Title: DENN domain containing 6A (Dennd6a), Rattus norvegicus

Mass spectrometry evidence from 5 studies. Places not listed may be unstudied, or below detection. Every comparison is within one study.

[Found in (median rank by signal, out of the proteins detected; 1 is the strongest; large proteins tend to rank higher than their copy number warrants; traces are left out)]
* glomerulus  no. 3900 of 6200 (1 study)
* INS-1E cells  no. 5400 of 10000 (1 study)
* heart  no. 4500 of 6700 (1 study)
* heart primordium  no. 4700 of 7200 (1 study)

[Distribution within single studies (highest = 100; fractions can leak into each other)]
* fractions of INS-1E cells: cytoplasm 100, whole 32, nucleus 15, membranes 14

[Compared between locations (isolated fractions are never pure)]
* cytoplasm vs total lysate, in Rattus norvegicus INS-1E cells: 2.3-fold higher (n=3)
* membrane fraction vs total lysate, in Rattus norvegicus INS-1E cells: 2.9-fold lower (n=3)

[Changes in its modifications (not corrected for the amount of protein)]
* S16 phosphorylation (D4A544): TPA vs untreated, in differentiated rat L6 myotubes: 2-fold lower (n=3)